## 4-Hydroxy-2-quinolinecarboxylic acid

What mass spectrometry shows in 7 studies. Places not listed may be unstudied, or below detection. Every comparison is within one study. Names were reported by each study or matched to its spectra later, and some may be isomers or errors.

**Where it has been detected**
• pancreas (Homo sapiens) — 1 study
• blood serum (Homo sapiens) — 1 study
• blood plasma (Homo sapiens) — 1 study
• blood plasma (Mus musculus) — 1 study
• CD8+ T cells (Mus musculus) — 1 study
• leaf (Zea mays) — 1 study

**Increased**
• 12 days vs 0 days after inoculation — spent medium from axenic Phaeodactylum tricornutum cultures — 300-fold (n=4)